Title: Canis lupus GCN1 – GCN1 activator of EIF2AK4

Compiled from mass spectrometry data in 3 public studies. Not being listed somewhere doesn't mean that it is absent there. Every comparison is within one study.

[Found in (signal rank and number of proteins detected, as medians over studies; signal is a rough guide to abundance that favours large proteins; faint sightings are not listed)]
* mammary tumor; rank 670 of 2000 (1 study)
* MDCK cells (Canis lupus familiaris with Influenza A virus); rank 810 of 1300 (1 study)
* SI-6 cells (Canis lupus familiaris with Influenza A virus); rank 840 of 1300 (1 study)
* endothelial colony-forming cells; rank 2000 of 7200 (1 study)